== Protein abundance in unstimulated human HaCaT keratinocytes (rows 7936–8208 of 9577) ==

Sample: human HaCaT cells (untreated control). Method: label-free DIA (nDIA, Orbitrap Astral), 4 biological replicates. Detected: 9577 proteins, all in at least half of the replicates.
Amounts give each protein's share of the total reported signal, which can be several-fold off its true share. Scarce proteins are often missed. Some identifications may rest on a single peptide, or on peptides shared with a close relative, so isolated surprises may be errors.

symbol,protein_id,protein,share (ppm)
WWC1,Q8IX03,Protein KIBRA,3.9
TEDC2,Q7L2K0,Tubulin epsilon and delta complex protein 2,3.9
LYSMD1,Q96S90,LysM and putative peptidoglycan-binding domain-containing protein 1,3.9
ANKRD49,Q8WVL7,Ankyrin repeat domain-containing protein 49,3.9
SERGEF,Q9UGK8,Secretion-regulating guanine nucleotide exchange factor,3.9
CASTOR2,A6NHX0,Cytosolic arginine sensor for mTORC1 subunit 2,3.9
PICK1,Q9NRD5,PRKCA-binding protein,3.9
SERPINB10,P48595,Serpin B10,3.9
BCORL1,Q5H9F3,BCL-6 corepressor-like protein 1,3.9
TMEM19,Q96HH6,Transmembrane protein 19,3.9
DNAJC30,Q96LL9,"DnaJ homolog subfamily C member 30, mitochondrial",3.9
ANO9,A1A5B4,Anoctamin-9,3.9
ENTPD5,O75356,Nucleoside diphosphate phosphatase ENTPD5,3.9
SRSF8,Q9BRL6,Serine/arginine-rich splicing factor 8,3.9
NAPEPLD,Q6IQ20,N-acyl-phosphatidylethanolamine-hydrolyzing phospholipase D,3.8
FZD1,Q9UP38,Frizzled-1,3.8
FAM110C,Q1W6H9,Protein FAM110C,3.8
STK11,Q15831,Serine/threonine-protein kinase STK11,3.8
PAX9,P55771,Paired box protein Pax-9,3.8
PATZ1,Q9HBE1,"POZ-, AT hook-, and zinc finger-containing protein 1",3.8
ZCCHC10,Q8TBK6,Zinc finger CCHC domain-containing protein 10,3.8
ZNRF1,Q8ND25,E3 ubiquitin-protein ligase ZNRF1,3.8
ACOT4,Q8N9L9,Peroxisomal succinyl-coenzyme A thioesterase,3.8
CDIN1,Q9Y2V0,CDAN1-interacting nuclease 1,3.8
ANKRD26,Q9UPS8,Ankyrin repeat domain-containing protein 26,3.8
TNRC6A,Q8NDV7,Trinucleotide repeat-containing gene 6A protein,3.8
HEXD,Q8WVB3,Hexosaminidase D,3.8
C9orf40,Q8IXQ3,Uncharacterized protein C9orf40,3.8
SSH1,Q8WYL5,Protein phosphatase Slingshot homolog 1,3.8
STX19,Q8N4C7,Syntaxin-19,3.8
ZSWIM1,Q9BR11,Zinc finger SWIM domain-containing protein 1,3.8
VPS9D1,Q9Y2B5,VPS9 domain-containing protein 1,3.8
EDEM2,Q9BV94,ER degradation-enhancing alpha-mannosidase-like protein 2,3.8
SLC25A16,P16260,Solute carrier family 25 member 16,3.8
OSCP1,Q8WVF1,Protein OSCP1,3.8
CHD6,Q8TD26,Chromodomain-helicase-DNA-binding protein 6,3.8
ZMAT5,Q9UDW3,Zinc finger matrin-type protein 5,3.8
TMPPE,Q6ZT21,Transmembrane protein with metallophosphoesterase domain,3.8
SESN3,P58005,Sestrin-3,3.8
PIGB,Q92521,"GPI alpha-1,2-mannosyltransferase 3",3.8
PPP1R35,Q8TAP8,Protein phosphatase 1 regulatory subunit 35,3.8
DEAF1,O75398,Deformed epidermal autoregulatory factor 1 homolog,3.8
MIB2,Q96AX9,E3 ubiquitin-protein ligase MIB2,3.8
CASTOR1,Q8WTX7,Cytosolic arginine sensor for mTORC1 subunit 1,3.8
GAB1,Q13480,GRB2-associated-binding protein 1,3.8
WDCP,Q9H6R7,WD repeat and coiled-coil-containing protein,3.8
SLC25A23,Q9BV35,Mitochondrial adenyl nucleotide antiporter SLC25A23,3.8
KMT5B,Q4FZB7,Histone-lysine N-methyltransferase KMT5B,3.8
MAGEF1,Q9HAY2,Melanoma-associated antigen F1,3.8
BICRA,Q9NZM4,BRD4-interacting chromatin-remodeling complex-associated protein,3.8
RNF168,Q8IYW5,E3 ubiquitin-protein ligase RNF168,3.8
ABRAXAS1,Q6UWZ7,BRCA1-A complex subunit Abraxas 1,3.8
TSPYL5,Q86VY4,Testis-specific Y-encoded-like protein 5,3.8
ATXN1,P54253,Ataxin-1,3.8
COQ10B,Q9H8M1,"Coenzyme Q-binding protein COQ10 homolog B, mitochondrial",3.8
GGNBP2,Q9H3C7,Gametogenetin-binding protein 2,3.8
UPF3A,Q9H1J1,Regulator of nonsense transcripts 3A,3.8
DYNLT2B,Q8WW35,Dynein light chain Tctex-type protein 2B,3.7
SLC35B1,P78383,Solute carrier family 35 member B1,3.7
CRELD1,Q96HD1,Protein disulfide isomerase CRELD1,3.7
RWDD2B,P57060,RWD domain-containing protein 2B,3.7
TADA2B,Q86TJ2,Transcriptional adapter 2-beta,3.7
ZBTB44,Q8NCP5,Zinc finger and BTB domain-containing protein 44,3.7
TMEM79,Q9BSE2,Transmembrane protein 79,3.7
ZRSR2,Q15696,U2 small nuclear ribonucleoprotein auxiliary factor 35 kDa subunit-related protein 2,3.7
KCNC3,Q14003,Voltage-gated potassium channel KCNC3,3.7
SLC16A2,P36021,Monocarboxylate transporter 8,3.7
TNK2,Q07912,Activated CDC42 kinase 1,3.7
ZNF524,Q96C55,Zinc finger protein 524,3.7
HMOX1,P09601,Heme oxygenase 1,3.7
PRRG4,Q9BZD6,Transmembrane gamma-carboxyglutamic acid protein 4,3.7
GRHL1,Q9NZI5,Grainyhead-like protein 1 homolog,3.7
TFAP4,Q01664,Transcription factor AP-4,3.7
GLRX2,Q9NS18,"Glutaredoxin-2, mitochondrial",3.7
SLFN13,Q68D06,Schlafen family member 13,3.7
LACC1,Q8IV20,Purine nucleoside phosphorylase LACC1,3.7
ZHX3,Q9H4I2,Zinc fingers and homeoboxes protein 3,3.7
ATP10B,O94823,Phospholipid-transporting ATPase VB,3.7
ZNHIT3,Q15649,Zinc finger HIT domain-containing protein 3,3.7
ANKRD40CL,Q53H64,Putative ANKRD40 C-terminal-like protein,3.7
PARD6B,Q9BYG5,Partitioning defective 6 homolog beta,3.7
CEP20,Q96NB1,Centrosomal protein 20,3.7
C9orf72,Q96LT7,Guanine nucleotide exchange factor C9orf72,3.7
CLYBL,Q8N0X4,"Citramalyl-CoA lyase, mitochondrial",3.7
RBL2,Q08999,Retinoblastoma-like protein 2,3.7
TSKU,Q8WUA8,Tsukushi,3.7
ZKSCAN8,Q15776,Zinc finger protein with KRAB and SCAN domains 8,3.7
PTPRJ,Q12913,Receptor-type tyrosine-protein phosphatase eta,3.7
CA13,Q8N1Q1,Carbonic anhydrase 13,3.6
ADGRL2,O95490,Adhesion G protein-coupled receptor L2,3.6
IKZF1,Q13422,DNA-binding protein Ikaros,3.6
BNC1,Q01954,Zinc finger protein basonuclin-1,3.6
MTRF1,O75570,"Peptide chain release factor 1, mitochondrial",3.6
PASK,Q96RG2,PAS domain-containing serine/threonine-protein kinase,3.6
LIPE,Q05469,Hormone-sensitive lipase,3.6
PRMT9,Q6P2P2,Protein arginine N-methyltransferase 9,3.6
TMEM267,Q0VDI3,Transmembrane protein 267,3.6
EIF2AK3,Q9NZJ5,Eukaryotic translation initiation factor 2-alpha kinase 3,3.6
CTNND2,Q9UQB3,Catenin delta-2,3.6
ITGA1,P56199,Integrin alpha-1,3.6
SGO1,Q5FBB7,Shugoshin 1,3.6
MLLT6,P55198,Protein AF-17,3.6
MEX3D,Q86XN8,RNA-binding protein MEX3D,3.6
GJB3,O75712,Gap junction beta-3 protein,3.6
RBM41,Q96IZ5,RNA-binding protein 41,3.6
TRAF3IP2,O43734,E3 ubiquitin ligase TRAF3IP2,3.6
MRNIP,Q6NTE8,MRN complex-interacting protein,3.6
FGD6,Q6ZV73,"FYVE, RhoGEF and PH domain-containing protein 6",3.6
FGFR3,P22607,Fibroblast growth factor receptor 3,3.6
ELL2,O00472,RNA polymerase II elongation factor ELL2,3.6
MND1,Q9BWT6,Meiotic nuclear division protein 1 homolog,3.6
ASB15,Q8WXK1,Ankyrin repeat and SOCS box protein 15,3.6
ZBED1,O96006,E3 SUMO-protein ligase ZBED1,3.6
ANTXR2,P58335,Anthrax toxin receptor 2,3.6
FBN2,P35556,Fibrillin-2,3.6
SLC6A11,P48066,Sodium- and chloride-dependent GABA transporter 3,3.6
CEP128,Q6ZU80,Centrosomal protein of 128 kDa,3.6
BCOR,Q6W2J9,BCL-6 corepressor,3.6
FAM199X,Q6PEV8,Protein FAM199X,3.6
NKAPD1,Q6ZUT1,Uncharacterized protein NKAPD1,3.6
KMT2E,Q8IZD2,Inactive histone-lysine N-methyltransferase 2E,3.6
UBOX5,O94941,RING finger protein 37,3.6
MCM10,Q7L590,Protein MCM10 homolog,3.6
ZBTB43,O43298,Zinc finger and BTB domain-containing protein 43,3.6
FOXQ1,Q9C009,Forkhead box protein Q1,3.6
MAP3K11,Q16584,Mitogen-activated protein kinase kinase kinase 11,3.6
CLGN,O14967,Calmegin,3.6
CMTM7,Q96FZ5,CKLF-like MARVEL transmembrane domain-containing protein 7,3.6
LHFPL2,Q6ZUX7,LHFPL tetraspan subfamily member 2 protein,3.6
CHRNG,P07510,Acetylcholine receptor subunit gamma,3.6
WRAP73,Q9P2S5,WD repeat-containing protein WRAP73,3.6
UQCC4,Q4G0I0,Ubiquinol-cytochrome c reductase complex assembly factor 4,3.6
CLN3,Q13286,Battenin,3.6
SPATA13,Q96N96,Spermatogenesis-associated protein 13,3.5
TRAV23DV6,A0A075B6W5,T cell receptor alpha variable 23/delta variable 6,3.5
CEP76,Q8TAP6,Centrosomal protein of 76 kDa,3.5
KAT6B,Q8WYB5,Histone acetyltransferase KAT6B,3.5
NPHP3,Q7Z494,Nephrocystin-3,3.5
SUPT3H,O75486,Transcription initiation protein SPT3 homolog,3.5
ZNF48,Q96MX3,Zinc finger protein 48,3.5
MAPKAPK5,Q8IW41,MAP kinase-activated protein kinase 5,3.5
NFATC3,Q12968,"Nuclear factor of activated T-cells, cytoplasmic 3",3.5
SOX13,Q9UN79,Transcription factor SOX-13,3.5
TSTD2,Q5T7W7,Thiosulfate sulfurtransferase/rhodanese-like domain-containing protein 2,3.5
SLC66A2,Q8N2U9,Solute carrier family 66 member 2,3.5
SNX13,Q9Y5W8,Sorting nexin-13,3.5
SPINDOC,Q9BUA3,Spindlin interactor and repressor of chromatin-binding protein,3.5
BRPF3,Q9ULD4,Bromodomain and PHD finger-containing protein 3,3.5
UGGT2,Q9NYU1,UDP-glucose:glycoprotein glucosyltransferase 2,3.5
NADK,O95544,NAD kinase,3.5
STOML1,Q9UBI4,Stomatin-like protein 1,3.5
ZZZ3,Q8IYH5,ZZ-type zinc finger-containing protein 3,3.5
SLC6A8,P48029,Sodium- and chloride-dependent creatine transporter 1,3.5
TMEM17,Q86X19,Transmembrane protein 17,3.5
HNMT,P50135,Histamine N-methyltransferase,3.5
DGKE,P52429,Diacylglycerol kinase epsilon,3.5
MAGI3,Q5TCQ9,"Membrane-associated guanylate kinase, WW and PDZ domain-containing protein 3",3.5
TNFRSF10B,O14763,Tumor necrosis factor receptor superfamily member 10B,3.5
HOXC12,P31275,Homeobox protein Hox-C12,3.5
PIGQ,Q9BRB3,Phosphatidylinositol N-acetylglucosaminyltransferase subunit Q,3.5
DNAH1,Q9P2D7,Dynein axonemal heavy chain 1,3.5
EIF4EBP2,Q13542,Eukaryotic translation initiation factor 4E-binding protein 2,3.5
USP1,O94782,Ubiquitin carboxyl-terminal hydrolase 1,3.5
DTL,Q9NZJ0,Denticleless protein homolog,3.5
DCAF17,Q5H9S7,DDB1- and CUL4-associated factor 17,3.5
CENPO,Q9BU64,Centromere protein O,3.5
ZNF581,Q9P0T4,Zinc finger protein 581,3.5
VSIG10,Q8N0Z9,V-set and immunoglobulin domain-containing protein 10,3.5
KLHDC3,Q9BQ90,Kelch domain-containing protein 3,3.5
ANKRD40,Q6AI12,Ankyrin repeat domain-containing protein 40,3.5
ALOX5,P09917,Polyunsaturated fatty acid 5-lipoxygenase,3.5
EPB41L4A,Q9HCS5,Band 4.1-like protein 4A,3.5
NEK4,P51957,Serine/threonine-protein kinase Nek4,3.5
IL6ST,P40189,Interleukin-6 receptor subunit beta,3.5
PRR5,P85299,Proline-rich protein 5,3.5
CENPM,Q9NSP4,Centromere protein M,3.5
PLBD1,Q6P4A8,Phospholipase B-like 1,3.5
FURIN,P09958,Furin,3.5
PHLPP1,O60346,PH domain leucine-rich repeat-containing protein phosphatase 1,3.5
CCP110,O43303,Centriolar coiled-coil protein of 110 kDa,3.5
ARL13B,Q3SXY8,ADP-ribosylation factor-like protein 13B,3.5
TENM4,Q6N022,Teneurin-4,3.4
TGFBR1,P36897,TGF-beta receptor type-1,3.4
PKNOX2,Q96KN3,Homeobox protein PKNOX2,3.4
CYB5D2,Q8WUJ1,Neuferricin,3.4
KANSL2,Q9H9L4,KAT8 regulatory NSL complex subunit 2,3.4
FAM117B,Q6P1L5,Protein FAM117B,3.4
PGBD3,Q8N328,PiggyBac transposable element-derived protein 3,3.4
JADE1,Q6IE81,Protein Jade-1,3.4
LIPG,Q9Y5X9,Endothelial lipase,3.4
SOS2,Q07890,Son of sevenless homolog 2,3.4
MAFK,O60675,Transcription factor MafK,3.4
NR2C1,P13056,Nuclear receptor subfamily 2 group C member 1,3.4
TECPR1,Q7Z6L1,Tectonin beta-propeller repeat-containing protein 1,3.4
ARSB,P15848,Arylsulfatase B,3.4
ZBTB7B,O15156,Zinc finger and BTB domain-containing protein 7B,3.4
CTSS,P25774,Cathepsin S,3.4
MOB3C,Q70IA8,MOB kinase activator 3C,3.4
ZNF703,Q9H7S9,Zinc finger protein 703,3.4
ZKSCAN1,P17029,Zinc finger protein with KRAB and SCAN domains 1,3.4
RAB30,Q15771,Ras-related protein Rab-30,3.4
PITPNM2,Q9BZ72,Membrane-associated phosphatidylinositol transfer protein 2,3.4
NIPAL2,Q9H841,NIPA-like protein 2,3.4
BACH1,O14867,Transcription regulator protein BACH1,3.4
NBDY,A0A0U1RRE5,Negative regulator of P-body association,3.4
SRD5A1,P18405,3-oxo-5-alpha-steroid 4-dehydrogenase 1,3.4
SENP7,Q9BQF6,Sentrin-specific protease 7,3.4
KAT6A,Q92794,Histone acetyltransferase KAT6A,3.4
CDK19,Q9BWU1,Cyclin-dependent kinase 19,3.4
PLEKHM1,Q9Y4G2,Pleckstrin homology domain-containing family M member 1,3.4
AKIRIN2,Q53H80,Akirin-2,3.4
C18orf32,Q8TCD1,UPF0729 protein C18orf32,3.4
MYH4,Q9Y623,Myosin-4,3.4
FRMPD3,Q5JV73,FERM and PDZ domain-containing protein 3,3.4
ZNF440,Q8IYI8,Zinc finger protein 440,3.4
IFT80,Q9P2H3,Intraflagellar transport protein 80 homolog,3.4
TRIM34,Q9BYJ4,E3 ubiquitin-protein ligase TRIM34,3.4
TCEANC2,Q96MN5,Transcription elongation factor A N-terminal and central domain-containing protein 2,3.4
EXTL3,O43909,Exostosin-like 3,3.4
PPARGC1A,Q9UBK2,Peroxisome proliferator-activated receptor gamma coactivator 1-alpha,3.4
FDX2,Q6P4F2,"Ferredoxin-2, mitochondrial",3.4
FRMD5,Q7Z6J6,FERM domain-containing protein 5,3.4
EIF4E3,Q8N5X7,Eukaryotic translation initiation factor 4E type 3,3.4
BMP2K,Q9NSY1,BMP-2-inducible protein kinase,3.4
KRT72,Q14CN4,"Keratin, type II cytoskeletal 72",3.4
MAML1,Q92585,Mastermind-like protein 1,3.4
SYT7,O43581,Synaptotagmin-7,3.4
FUT1,P19526,"Galactoside alpha-(1,2)-fucosyltransferase 1",3.4
SHFL,Q9NUL5,Shiftless antiviral inhibitor of ribosomal frameshifting protein,3.4
WWTR1,Q9GZV5,WW domain-containing transcription regulator protein 1,3.4
ING1,Q9UK53,Inhibitor of growth protein 1,3.4
LMTK2,Q8IWU2,Serine/threonine-protein kinase LMTK2,3.4
PDK2,Q15119,"[Pyruvate dehydrogenase (acetyl-transferring)] kinase isozyme 2, mitochondrial",3.4
ZNF791,Q3KP31,Zinc finger protein 791,3.4
CRLS1,Q9UJA2,Cardiolipin synthase (CMP-forming),3.4
WDR25,Q64LD2,WD repeat-containing protein 25,3.4
ZNF623,O75123,Zinc finger protein 623,3.3
KDELR3,O43731,ER lumen protein-retaining receptor 3,3.3
HBP1,O60381,HMG box-containing protein 1,3.3
PLPP1,O14494,Phospholipid phosphatase 1,3.3
TENM3,Q9P273,Teneurin-3,3.3
STIM2,Q9P246,Stromal interaction molecule 2,3.3
TMEM54,Q969K7,Transmembrane protein 54,3.3
NUS1,Q96E22,Dehydrodolichyl diphosphate synthase complex subunit NUS1,3.3
FMOD,Q06828,Fibromodulin,3.3
BTG1,P62324,Protein BTG1,3.3
AFG1L,Q8WV93,AFG1-like ATPase,3.3
P3H4,Q92791,Endoplasmic reticulum protein SC65,3.3
PROSER1,Q86XN7,Proline and serine-rich protein 1,3.3
CCDC71,Q8IV32,Coiled-coil domain-containing protein 71,3.3
TRAF3IP1,Q8TDR0,TRAF3-interacting protein 1,3.3
TPST2,O60704,Protein-tyrosine sulfotransferase 2,3.3
RGPD2,P0DJD1,RANBP2-like and GRIP domain-containing protein 2,3.3
CAMK2N2,Q96S95,Calcium/calmodulin-dependent protein kinase II inhibitor 2,3.3
PDE8B,O95263,"High affinity cAMP-specific and IBMX-insensitive 3',5'-cyclic phosphodiesterase 8B",3.3
FOXRED2,Q8IWF2,FAD-dependent oxidoreductase domain-containing protein 2,3.3
GNPTAB,Q3T906,N-acetylglucosamine-1-phosphotransferase subunits alpha/beta,3.3
MDM1,Q8TC05,Nuclear protein MDM1,3.3
RPGRIP1L,Q68CZ1,Protein fantom,3.3
BTBD10,Q9BSF8,BTB/POZ domain-containing protein 10,3.3
MFHAS1,Q9Y4C4,Malignant fibrous histiocytoma-amplified sequence 1,3.3
ZC3H12A,Q5D1E8,Endoribonuclease ZC3H12A,3.3
LPAR2,Q9HBW0,Lysophosphatidic acid receptor 2,3.3
LARP1B,Q659C4,La-related protein 1B,3.3
PIGW,Q7Z7B1,Glucosaminyl-phosphatidylinositol-acyltransferase PIGW,3.3
SORCS2,Q96PQ0,VPS10 domain-containing receptor SorCS2,3.3
IQCJ-SCHIP1,B3KU38,IQCJ-SCHIP1 readthrough transcript protein,3.3
ARHGAP19,Q14CB8,Rho GTPase-activating protein 19,3.3
HERC5,Q9UII4,E3 ISG15--protein ligase HERC5,3.3
LAMC3,Q9Y6N6,Laminin subunit gamma-3,3.3
ITGB1BP1,O14713,Integrin beta-1-binding protein 1,3.3
KICS2,Q96MD2,KICSTOR subunit 2,3.3
ENTPD3,O75355,Ectonucleoside triphosphate diphosphohydrolase 3,3.3